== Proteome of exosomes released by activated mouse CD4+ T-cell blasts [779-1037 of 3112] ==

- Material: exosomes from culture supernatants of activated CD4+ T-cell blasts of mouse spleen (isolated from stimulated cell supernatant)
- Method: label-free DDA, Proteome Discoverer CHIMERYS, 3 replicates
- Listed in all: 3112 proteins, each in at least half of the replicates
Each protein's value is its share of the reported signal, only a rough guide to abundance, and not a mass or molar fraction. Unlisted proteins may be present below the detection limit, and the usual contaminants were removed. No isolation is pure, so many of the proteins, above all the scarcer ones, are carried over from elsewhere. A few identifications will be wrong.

- Hypoxia up-regulated protein 1 (Hyou1) | 90 ppm, usual location: endoplasmic reticulum
- B box and SPRY domain-containing protein (Bspry) | 89 ppm, usual location: cytoplasm and membrane
- Rho guanine nucleotide exchange factor 1 (Arhgef1) | 89 ppm, usual location: cytoplasm and membrane
- Eukaryotic translation initiation factor 3 subunit H (Eif3h) | 89 ppm, usual location: cytoplasm
- Integral membrane protein 2B (Itm2b) | 89 ppm, usual location: Golgi and cell membrane
- Rac GTPase-activating protein 1 (Racgap1) | 89 ppm, usual location: nucleus and cytoplasm
- 26S proteasome non-ATPase regulatory subunit 7 (Psmd7) | 89 ppm
- Peflin (Pef1) | 89 ppm, usual location: cytoplasm and endoplasmic reticulum
- Glucose-6-phosphate 1-dehydrogenase X (G6pdx) | 88 ppm, usual location: cytoplasm and cytosol
- Serine incorporator 3 (Serinc3) | 88 ppm, usual location: cell membrane and Golgi
- Nuclear autoantigenic sperm protein (Nasp) | 87 ppm, usual location: cytoplasm and nucleus
- Dystroglycan 1 (Dag1) | 87 ppm, usual location: secreted and extracellular space
- Synaptophysin-like protein 1 (Sypl1) | 87 ppm, usual location: cytoplasmic vesicle membrane and melanosome
- Clathrin interactor 1 (Clint1) | 86 ppm, usual location: cytoplasm and perinuclear region
- S1 RNA-binding domain-containing protein 1 (Srbd1) | 86 ppm
- Palmitoyltransferase ZDHHC20 (Zdhhc20) | 86 ppm, usual location: Golgi and cell membrane
- Formin-binding protein 1 (Fnbp1) | 85 ppm, usual location: cytoplasm and cytoskeleton
- Serine/threonine-protein kinase MARK2 (Mark2) | 85 ppm, usual location: cell membrane and lateral cell membrane
- Active breakpoint cluster region-related protein (Abr) | 85 ppm, usual location: cell projection and dendritic spine
- UDP-glucose:glycoprotein glucosyltransferase 1 (Uggt1) | 85 ppm, usual location: endoplasmic reticulum
- Cytohesin-interacting protein (Cytip) | 85 ppm, usual location: cytoplasm and early endosome
- Inorganic pyrophosphatase (Ppa1) | 85 ppm, usual location: cytoplasm
- GTP-binding protein 4 (Gtpbp4) | 84 ppm, usual location: nucleus and nucleolus
- E3 ubiquitin-protein ligase UBR4 (Ubr4) | 84 ppm, usual location: cytoplasm and cytoskeleton
- Transient receptor potential cation channel subfamily V member 2 (Trpv2) | 84 ppm, usual location: cell membrane and cytoplasm
- Nuclear pore complex protein Nup93 (Nup93) | 84 ppm, usual location: nucleus and nuclear pore complex
- Cold shock domain-containing protein E1 (Csde1) | 84 ppm, usual location: cytoplasm and stress granule
- Echinoderm microtubule-associated protein-like 2 (Eml2) | 84 ppm, usual location: cytoplasm and cytoskeleton
- Small ribosomal subunit protein eS27 (Rps27) | 84 ppm, usual location: cytoplasm and nucleus
- Guanine nucleotide-binding protein subunit beta-4 (Gnb4) | 84 ppm
- SERPINE1 mRNA-binding protein 1 (Serbp1) | 84 ppm, usual location: cytoplasm and nucleus
- CD81 antigen (Cd81) | 84 ppm, usual location: cell membrane and basolateral cell membrane
- Serine/threonine-protein kinase PAK 2 (Pak2) | 84 ppm, usual location: cytoplasm and nucleus
- Large ribosomal subunit protein uL29 (Rpl35) | 83 ppm, usual location: cytoplasm
- Ras GTPase-activating protein 2 (Rasa2) | 83 ppm, usual location: cell membrane
- Coronin-2A (Coro2a) | 83 ppm
- Coatomer subunit delta (Arcn1) | 83 ppm, usual location: cytoplasm and Golgi
- Natural killer cell receptor 2B4 (Cd244) | 83 ppm, usual location: membrane and cell membrane
- Heterogeneous nuclear ribonucleoprotein F (Hnrnpf) | 83 ppm, usual location: nucleus and nucleoplasm
- Adenine phosphoribosyltransferase (Aprt) | 82 ppm, usual location: cytoplasm
- Nuclear pore complex protein Nup98-Nup96 (Nup98) | 82 ppm, usual location: nucleus and nuclear pore complex
- Cytochrome c oxidase subunit 6C (Cox6c) | 82 ppm, usual location: mitochondrion
- Proto-oncogene vav (Vav1) | 81 ppm
- SH3 domain-containing kinase-binding protein 1 (Sh3kbp1) | 81 ppm, usual location: cytoplasm and cytoskeleton
- Heterogeneous nuclear ribonucleoprotein D0 (Hnrnpd) | 81 ppm, usual location: nucleus and cytoplasm
- Stress-70 protein, mitochondrial (Hspa9) | 80 ppm, usual location: mitochondrion and nucleus
- Solute carrier family 2, facilitated glucose transporter member 1 (Slc2a1) | 80 ppm, usual location: cell membrane and photoreceptor inner segment
- Ubiquitin-conjugating enzyme E2 variant 2 (Ube2v2) | 80 ppm
- RuvB-like 2 (Ruvbl2) | 80 ppm, usual location: nucleus and nucleoplasm
- Eukaryotic translation initiation factor 3 subunit E (Eif3e) | 80 ppm, usual location: cytoplasm and nucleus
- Sorting and assembly machinery component 50 homolog (Samm50) | 79 ppm, usual location: mitochondrion and cytoplasm
- Sorting nexin-6 (Snx6) | 79 ppm, usual location: early endosome membrane and cytoplasmic vesicle
- Scaffold protein ILK (Ilk) | 79 ppm, usual location: cell junction and focal adhesion
- DnaJ homolog subfamily C member 7 (Dnajc7) | 79 ppm, usual location: cytoplasm and nucleus
- AH receptor-interacting protein (Aip) | 79 ppm, usual location: cytoplasm
- Protein mago nashi homolog (Magoh) | 79 ppm, usual location: nucleus and cytoplasm
- Ectonucleoside triphosphate diphosphohydrolase 1 (Entpd1) | 79 ppm, usual location: membrane and caveola
- Large ribosomal subunit protein eL31 (Rpl31) | 79 ppm, usual location: cytoplasm
- Protein lin-7 homolog C (Lin7c) | 79 ppm, usual location: cell membrane and basolateral cell membrane
- Bifunctional glutamate/proline--tRNA ligase (Eprs1) | 79 ppm, usual location: cytoplasm and cytosol
- DNA (cytosine-5)-methyltransferase 1 (Dnmt1) | 79 ppm, usual location: nucleus and cytoplasm
- Tetratricopeptide repeat protein 7B (Ttc7b) | 78 ppm, usual location: cytoplasm and cytosol
- Large ribosomal subunit protein uL11 (Rpl12) | 78 ppm, usual location: cytoplasm
- Heterogeneous nuclear ribonucleoprotein A1 (Hnrnpa1) | 78 ppm, usual location: nucleus and cytoplasm
- Prohibitin-2 (Phb2) | 78 ppm, usual location: mitochondrion and cytoplasm
- Importin subunit alpha-4 (Kpna3) | 78 ppm, usual location: cytoplasm and nucleus
- Eukaryotic peptide chain release factor subunit 1 (Etf1) | 78 ppm, usual location: cytoplasm
- Sodium bicarbonate cotransporter 3 (Slc4a7) | 78 ppm, usual location: basolateral cell membrane and apical cell membrane
- Actin-binding LIM protein 1 (Ablim1) | 78 ppm, usual location: cytoplasm and cytoskeleton
- Oligoribonuclease, mitochondrial (Rexo2) | 78 ppm, usual location: mitochondrion and cytoplasm
- Elongation factor 1-beta (Eef1b) | 78 ppm
- Mitochondrial import inner membrane translocase subunit Tim8 B (Timm8b) | 78 ppm, usual location: mitochondrion
- 7-dehydrocholesterol reductase (Dhcr7) | 77 ppm, usual location: endoplasmic reticulum
- TGF-beta receptor type-2 (Tgfbr2) | 77 ppm, usual location: cell membrane and membrane raft
- Ran-specific GTPase-activating protein (Ranbp1) | 77 ppm
- Histone H2A type 2-A (Hist2h2aa1) | 77 ppm, usual location: nucleus and chromosome
- Heterochromatin protein 1-binding protein 3 (Hp1bp3) | 77 ppm, usual location: nucleus and chromosome
- 26S proteasome non-ATPase regulatory subunit 2 (Psmd2) | 77 ppm
- NADH dehydrogenase [ubiquinone] iron-sulfur protein 3, mitochondrial (Ndufs3) | 77 ppm, usual location: mitochondrion
- DNA replication licensing factor MCM2 (Mcm2) | 77 ppm, usual location: nucleus and chromosome
- Threonine--tRNA ligase 1, cytoplasmic (Tars1) | 77 ppm, usual location: cytoplasm
- Pro-interleukin-16 (Il16) | 77 ppm, usual location: secreted and cytoplasm
- Beta-galactosidase (Glb1) | 77 ppm, usual location: lysosome
- EF-hand domain-containing protein D2 (Efhd2) | 77 ppm, usual location: membrane raft
- Poly(U)-binding-splicing factor PUF60 (Puf60) | 76 ppm, usual location: nucleus
- Phosphatidylinositol transfer protein beta isoform (Pitpnb) | 76 ppm, usual location: Golgi and endoplasmic reticulum
- C-C chemokine receptor type 4 (Ccr4) | 76 ppm, usual location: cell membrane
- Aspartate aminotransferase, cytoplasmic (Got1) | 76 ppm, usual location: cytoplasm
- Phosphatidylinositol-binding clathrin assembly protein (Picalm) | 76 ppm, usual location: cell membrane and membrane
- Transcriptional repressor p66-beta (Gatad2b) | 75 ppm, usual location: nucleus and chromosome
- Vacuolar protein-sorting-associated protein 36 (Vps36) | 75 ppm, usual location: cytoplasm and endosome
- Protein transport protein Sec23B (Sec23b) | 75 ppm, usual location: cytoplasmic vesicle and copii-coated vesicle membrane
- Ubiquitin-conjugating enzyme E2 D3 (Ube2d3) | 75 ppm, usual location: cell membrane and endosome membrane
- Ganglioside GM2 activator (Gm2a) | 75 ppm, usual location: lysosome
- Large ribosomal subunit protein eL36 (Rpl36) | 74 ppm, usual location: cytoplasm and cytosol
- PHD finger-like domain-containing protein 5A (Phf5a) | 74 ppm, usual location: nucleus
- Heterogeneous nuclear ribonucleoproteins C1/C2 (Hnrnpc) | 74 ppm, usual location: nucleus
- U1 small nuclear ribonucleoprotein A (Snrpa) | 73 ppm, usual location: nucleus
- F-BAR domain only protein 1 (Fcho1) | 73 ppm, usual location: membrane and clathrin-coated pit
- LIM domain-containing protein 2 (Limd2) | 73 ppm, usual location: cytoplasm and nucleus
- S-formylglutathione hydrolase (Esd) | 73 ppm, usual location: cytoplasm and cytoplasmic vesicle
- ATP-dependent RNA helicase DDX39A (Ddx39a) | 72 ppm, usual location: nucleus and cytoplasm
- Ribonucleoside-diphosphate reductase large subunit (Rrm1) | 72 ppm, usual location: cytoplasm
- Proteasome subunit beta type-4 (Psmb4) | 72 ppm, usual location: cytoplasm and nucleus
- Polyubiquitin-C (Ubc) | 72 ppm, usual location: cytoplasm and nucleus
- Dehydrogenase/reductase SDR family member 13 (Dhrs13) | 72 ppm, usual location: secreted
- Chromodomain-helicase-DNA-binding protein 4 (Chd4) | 71 ppm, usual location: nucleus and cytoplasm
- Cytochrome c oxidase subunit 2 (Mtco2) | 71 ppm, usual location: mitochondrion
- Calpain-2 catalytic subunit (Capn2) | 71 ppm, usual location: cytoplasm and cell membrane
- Erbin (Erbin) | 70 ppm, usual location: cell junction and hemidesmosome
- DNA dC->dU-editing enzyme APOBEC-3 (Apobec3) | 70 ppm, usual location: cytoplasm
- Guanine nucleotide-binding protein G(I)/G(S)/G(O) subunit gamma-5 (Gng5) | 69 ppm, usual location: cell membrane
- Annexin A1 (Anxa1) | 69 ppm, usual location: nucleus and cytoplasm
- Tyrosine--tRNA ligase, cytoplasmic (Yars1) | 69 ppm, usual location: cytoplasm and nucleus
- CTP synthase 1 (Ctps1) | 69 ppm, usual location: cytoplasm and cytosol
- Vacuolar protein sorting-associated protein 4A (Vps4a) | 69 ppm, usual location: late endosome membrane and midbody
- Glutathione synthetase (Gss) | 69 ppm
- Mitotic spindle assembly checkpoint protein MAD2A (Mad2l1) | 69 ppm, usual location: nucleus and chromosome
- Cysteine and glycine-rich protein 1 (Csrp1) | 69 ppm, usual location: nucleus
- Transcription factor BTF3 (Btf3) | 68 ppm, usual location: cytoplasm and nucleus
- Pituitary tumor-transforming gene 1 protein-interacting protein (Pttg1ip) | 68 ppm, usual location: cell membrane and cytoplasm
- Elongin-B (Elob) | 68 ppm, usual location: nucleus
- G protein-regulated inducer of neurite outgrowth 3 (Gprin3) | 67 ppm
- Gamma-soluble NSF attachment protein (Napg) | 67 ppm, usual location: membrane and Golgi
- Surfeit locus protein 6 (Surf6) | 67 ppm, usual location: nucleus and nucleoplasm
- Beta-actin-like protein 2 (Actbl2) | 67 ppm, usual location: cytoplasm and cytoskeleton
- Mixed lineage kinase domain-like protein (Mlkl) | 67 ppm, usual location: cytoplasm and cell membrane
- Delta(14)-sterol reductase LBR (Lbr) | 67 ppm, usual location: nucleus and cytoplasm
- Glioma pathogenesis-related protein 1 (Glipr1) | 67 ppm, usual location: membrane
- Nuclear mitotic apparatus protein 1 (Numa1) | 67 ppm, usual location: nucleus and nucleoplasm
- Cathepsin D (Ctsd) | 67 ppm, usual location: lysosome and melanosome
- Nuclear pore membrane glycoprotein 210 (Nup210) | 66 ppm, usual location: nucleus and nuclear pore complex
- 26S proteasome non-ATPase regulatory subunit 14 (Psmd14) | 66 ppm
- Nucleolar protein 56 (Nop56) | 66 ppm, usual location: nucleus and nucleolus
- Amyloid beta A4 precursor protein-binding family B member 1-interacting protein (Apbb1ip) | 66 ppm, usual location: cell membrane and cell projection
- Glycogen phosphorylase, brain form (Pygb) | 66 ppm
- Polypeptide N-acetylgalactosaminyltransferase 3 (Galnt3) | 66 ppm, usual location: Golgi
- ATP-dependent zinc metalloprotease YME1L1 (Yme1l1) | 66 ppm, usual location: mitochondrion
- Solute carrier family 2, facilitated glucose transporter member 3 (Slc2a3) | 65 ppm, usual location: cell membrane and perikaryon
- Thioredoxin reductase 1, cytoplasmic (Txnrd1) | 65 ppm, usual location: cytoplasm
- Interferon-gamma-inducible GTPase 10 (Gm12250) | 65 ppm, usual location: membrane and cytoplasmic vesicle membrane
- Septin-2 (Septin2) | 65 ppm, usual location: cytoplasm and cytoskeleton
- Ras-related protein Rab-21 (Rab21) | 65 ppm, usual location: endoplasmic reticulum and Golgi
- Transforming growth factor beta-1 proprotein (Tgfb1) | 65 ppm, usual location: secreted and extracellular space
- Mitochondrial amidoxime reducing component 2 (Mtarc2) | 65 ppm, usual location: mitochondrion and peroxisome
- Rho-associated protein kinase 1 (Rock1) | 65 ppm, usual location: cytoplasm and cytoskeleton
- Ras-related protein R-Ras (Rras) | 64 ppm, usual location: cell membrane
- Thrombospondin-1 (Thbs1) | 64 ppm, usual location: secreted and cell surface
- Monofunctional C1-tetrahydrofolate synthase, mitochondrial (Mthfd1l) | 64 ppm, usual location: mitochondrion
- Actin-related protein 2/3 complex subunit 5-like protein (Arpc5l) | 64 ppm, usual location: cytoplasm and cytoskeleton
- Volume-regulated anion channel subunit LRRC8C (Lrrc8c) | 64 ppm, usual location: cell membrane and endoplasmic reticulum
- Suppressor of tumorigenicity 14 protein homolog (St14) | 64 ppm, usual location: membrane
- Pleckstrin homology domain-containing family B member 2 (Plekhb2) | 64 ppm, usual location: recycling endosome membrane
- Neutral alpha-glucosidase AB (Ganab) | 64 ppm, usual location: endoplasmic reticulum and Golgi
- Caspase-3 (Casp3) | 64 ppm, usual location: cytoplasm
- AT-rich interactive domain-containing protein 1A (Arid1a) | 64 ppm, usual location: nucleus
- Adenylosuccinate lyase (Adsl) | 63 ppm
- Solute carrier family 25 member 3 (Slc25a3) | 63 ppm, usual location: mitochondrion
- DNA topoisomerase 1 (Top1) | 63 ppm, usual location: nucleus and nucleolus
- BAR/IMD domain-containing adapter protein 2 (Baiap2) | 63 ppm, usual location: cytoplasm and membrane
- Plexin-B2 (Plxnb2) | 63 ppm, usual location: cell membrane
- Abl interactor 1 (Abi1) | 63 ppm, usual location: cytoplasm and nucleus
- Prohibitin 1 (Phb1) | 63 ppm, usual location: mitochondrion and nucleus
- Oxysterol-binding protein-related protein 5 (Osbpl5) | 62 ppm, found in 2 of 3, usual location: endoplasmic reticulum
- SUMO-activating enzyme subunit 1 (Sae1) | 62 ppm, usual location: nucleus
- Integrin beta-1-binding protein 1 (Itgb1bp1) | 62 ppm, usual location: nucleus and cytoplasm
- Pre-mRNA-processing factor 17 (Cdc40) | 62 ppm, usual location: nucleus
- Superoxide dismutase [Mn], mitochondrial (Sod2) | 62 ppm, usual location: mitochondrion
- Splicing factor 3B subunit 1 (Sf3b1) | 62 ppm, usual location: nucleus
- Cordon-bleu protein-like 1 (Cobll1) | 62 ppm
- NADH dehydrogenase [ubiquinone] 1 alpha subcomplex subunit 13 (Ndufa13) | 62 ppm, usual location: mitochondrion and nucleus
- Splicing factor 3B subunit 3 (Sf3b3) | 62 ppm, usual location: nucleus
- Guanylate-binding protein 6 (Gbp6) | 61 ppm, usual location: cytoplasmic vesicle
- SH2 domain-containing protein 1A (Sh2d1a) | 61 ppm, usual location: cytoplasm
- Phospholipid scramblase 3 (Plscr3) | 61 ppm, usual location: mitochondrion and nucleus
- 2-oxoglutarate dehydrogenase complex component E1 (Ogdh) | 61 ppm, usual location: mitochondrion and nucleus
- Differentially expressed in FDCP 6 (Def6) | 60 ppm, usual location: cytoplasm and cell membrane
- Misshapen-like kinase 1 (Mink1) | 60 ppm, usual location: cytoplasm and postsynaptic density
- Synaptobrevin homolog YKT6 (Ykt6) | 60 ppm, usual location: cytoplasm and cytosol
- 1-phosphatidylinositol 4,5-bisphosphate phosphodiesterase gamma-2 (Plcg2) | 60 ppm, usual location: membrane raft
- Semaphorin-7A (Sema7a) | 60 ppm, usual location: cell membrane
- Protein DEK (Dek) | 60 ppm, usual location: nucleus
- Glycine--tRNA ligase (Gars1) | 60 ppm, usual location: cytoplasm and mitochondrion
- Platelet-activating factor acetylhydrolase IB subunit beta (Pafah1b1) | 59 ppm, usual location: cytoplasm and cytoskeleton
- Transducin-like enhancer protein 3 (Tle3) | 59 ppm, usual location: nucleus
- Sialidase-3 (Neu3) | 59 ppm, usual location: cell membrane and membrane
- Histone H2B type 3-B (H2bc26) | 59 ppm, usual location: nucleus and chromosome
- Thyroid hormone receptor-associated protein 3 (Thrap3) | 59 ppm, usual location: nucleus and nucleoplasm
- NAD-dependent protein deacetylase sirtuin-7 (Sirt7) | 59 ppm, usual location: nucleus and nucleolus
- Leucine-rich PPR motif-containing protein, mitochondrial (Lrpprc) | 59 ppm, usual location: mitochondrion and nucleus
- Coiled-coil domain-containing protein 50 (Ccdc50) | 58 ppm, usual location: cytoplasm
- Dolichyl-diphosphooligosaccharide--protein glycosyltransferase subunit 2 (Rpn2) | 58 ppm, usual location: endoplasmic reticulum
- Protein disulfide-isomerase A6 (Pdia6) | 58 ppm, usual location: endoplasmic reticulum and cell membrane
- Axin interactor, dorsalization-associated protein (Aida) | 58 ppm
- Eukaryotic translation initiation factor 3 subunit I (Eif3i) | 58 ppm, usual location: cytoplasm
- Clathrin light chain A (Clta) | 58 ppm, usual location: cytoplasmic vesicle membrane and membrane
- Nucleoporin SEH1 (Seh1l) | 58 ppm, usual location: chromosome and centromere
- Small ribosomal subunit protein eS19 (Rps19) | 57 ppm, usual location: cytoplasm and nucleus
- Asparagine synthetase [glutamine-hydrolyzing] (Asns) | 57 ppm
- N-alpha-acetyltransferase 40 (Naa40) | 57 ppm, usual location: cytoplasm and nucleus
- Endonuclease domain-containing 1 protein (Endod1) | 57 ppm, usual location: secreted
- Mannosyl-oligosaccharide glucosidase (Mogs) | 56 ppm, usual location: endoplasmic reticulum
- Prostaglandin E synthase 3 (Ptges3) | 56 ppm, usual location: cytoplasm
- Nucleobindin-1 (Nucb1) | 56 ppm, usual location: Golgi and cytoplasm
- Aconitate hydratase, mitochondrial (Aco2) | 56 ppm, usual location: mitochondrion
- Intersectin-2 (Itsn2) | 56 ppm, usual location: cytoplasm
- Protein arginine N-methyltransferase 5 (Prmt5) | 55 ppm, usual location: cytoplasm and nucleus
- Exosome complex component RRP46 (Exosc5) | 55 ppm, usual location: nucleus and nucleolus
- Serine/threonine-protein kinase 24 (Stk24) | 55 ppm, usual location: cytoplasm and nucleus
- Histone H1.1 (H1-1) | 55 ppm, usual location: nucleus and chromosome
- H/ACA ribonucleoprotein complex subunit DKC1 (Dkc1) | 55 ppm, usual location: nucleus and nucleolus
- Kinesin-1 heavy chain (Kif5b) | 55 ppm, usual location: cytoplasm and cytoskeleton
- SWI/SNF-related matrix-associated actin-dependent regulator of chromatin subfamily D member 2 (Smarcd2) | 55 ppm, usual location: nucleus
- Trifunctional enzyme subunit alpha, mitochondrial (Hadha) | 55 ppm, usual location: mitochondrion
- Reticulon-3 (Rtn3) | 55 ppm, usual location: endoplasmic reticulum and Golgi
- Small nuclear ribonucleoprotein-associated protein B (Snrpb) | 55 ppm, usual location: cytoplasm and cytosol
- Tyrosine-protein kinase ITK/TSK (Itk) | 55 ppm, usual location: cytoplasm and nucleus
- Rho-related GTP-binding protein RhoH (Rhoh) | 54 ppm, usual location: cytoplasm and cell membrane
- Coiled-coil and C2 domain-containing protein 1B (Cc2d1b) | 54 ppm, usual location: nucleus
- Beta-hexosaminidase subunit beta (Hexb) | 54 ppm, usual location: lysosome and cytoplasmic vesicle
- 26S proteasome non-ATPase regulatory subunit 1 (Psmd1) | 54 ppm
- Src-like-adapter 2 (Sla2) | 54 ppm, usual location: cytoplasm and cell membrane
- Small ribosomal subunit protein uS8 (Rps15a) | 54 ppm, usual location: cytoplasm and nucleus
- SH3 domain-binding protein 1 (Sh3bp1) | 54 ppm, usual location: cell projection and cell junction
- Acyl-coenzyme A thioesterase 9, mitochondrial (Acot9) | 54 ppm, found in 2 of 3, usual location: mitochondrion
- FACT complex subunit SPT16 (Supt16h) | 54 ppm, usual location: nucleus and chromosome
- Zinc transporter ZIP10 (Slc39a10) | 54 ppm, usual location: cell membrane and apical cell membrane
- Histone H2AX (H2ax) | 54 ppm, found in 2 of 3, usual location: nucleus and chromosome
- Hippocalcin-like protein 1 (Hpcal1) | 53 ppm, usual location: membrane
- Coronin-7 (Coro7) | 53 ppm, usual location: Golgi and cytoplasmic vesicle
- Proto-oncogene c-Rel (Rel) | 53 ppm, usual location: nucleus
- Syntaxin-11 (Stx11) | 53 ppm, usual location: membrane and Golgi
- Targeting protein for Xklp2 (Tpx2) | 53 ppm, usual location: nucleus and cytoplasm
- Mitotic checkpoint protein BUB3 (Bub3) | 53 ppm, usual location: nucleus and chromosome
- Sorting nexin-2 (Snx2) | 53 ppm, usual location: early endosome membrane and cell projection
- Aminopeptidase B (Rnpep) | 53 ppm, usual location: secreted
- Phosphoprotein associated with glycosphingolipid-enriched microdomains 1 (Pag1) | 52 ppm, usual location: cell membrane
- Sarcoplasmic/endoplasmic reticulum calcium ATPase 3 (Atp2a3) | 52 ppm, usual location: endoplasmic reticulum and sarcoplasmic reticulum membrane
- Beta-adrenergic receptor kinase 1 (Grk2) | 52 ppm, usual location: cytoplasm and cell membrane
- Translationally-controlled tumor protein (Tpt1) | 52 ppm, usual location: cytoplasm
- P2X purinoceptor 7 (P2rx7) | 52 ppm, usual location: cell membrane
- Nucleolar protein 58 (Nop58) | 52 ppm, usual location: nucleus and nucleolus
- Hsp90 co-chaperone Cdc37 (Cdc37) | 52 ppm, usual location: cytoplasm
- COP9 signalosome complex subunit 3 (Cops3) | 52 ppm, usual location: cytoplasm and nucleus
- CKLF-like MARVEL transmembrane domain-containing protein 6 (Cmtm6) | 52 ppm, usual location: cell membrane and early endosome membrane
- Histone deacetylase complex subunit SAP18 (Sap18) | 52 ppm, usual location: nucleus and cytoplasm
- E3 ubiquitin-protein ligase HUWE1 (Huwe1) | 52 ppm, usual location: cytoplasm and nucleus
- Putative RNA-binding protein Luc7-like 2 (Luc7l2) | 52 ppm, usual location: nucleus and nucleoplasm
- Lymphocyte activation gene 3 protein (Lag3) | 52 ppm, usual location: cell membrane and secreted
- cAMP-dependent protein kinase catalytic subunit beta (Prkacb) | 51 ppm, usual location: cytoplasm and cell membrane
- MOB kinase activator 1B (Mob1b) | 51 ppm, usual location: cytoplasm and nucleus
- DEP domain-containing protein 1B (Depdc1b) | 51 ppm
- Succinate--CoA ligase [GDP-forming] subunit beta, mitochondrial (Suclg2) | 51 ppm, usual location: mitochondrion
- Ubiquitin-associated domain-containing protein 2 (Ubac2) | 51 ppm, usual location: endoplasmic reticulum
- Obg-like ATPase 1 (Ola1) | 51 ppm, usual location: cytoplasm and nucleus
- Hexokinase-2 (Hk2) | 51 ppm, usual location: mitochondrion and cytoplasm
- Protein RCC2 (Rcc2) | 51 ppm, usual location: nucleus and nucleolus
- Early estrogen-induced gene 1 protein (Eeig1) | 51 ppm, usual location: nucleus and cytoplasm
- Unconventional myosin-Vb (Myo5b) | 50 ppm, usual location: cytoplasm